Sus scrofa XP_013854580.1 – histone-binding protein RBBP4

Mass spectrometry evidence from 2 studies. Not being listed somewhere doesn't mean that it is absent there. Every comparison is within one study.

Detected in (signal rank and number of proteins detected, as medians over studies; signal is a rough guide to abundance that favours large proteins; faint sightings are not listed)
muscle satellite cells  no. 380 of 2700 (1 study)
skeletal muscle (upper arm)  no. 710 of 1600 (1 study)
skeletal muscle (thigh)  no. 850 of 1700 (1 study)
skeletal muscle  no. 940 of 2100 (1 study)

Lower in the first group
differentiated vs proliferating, DMD [satellite cells isolated from skeletal muscle of 3-day-old pigs and expanded in culture]: 1.8x (n=4)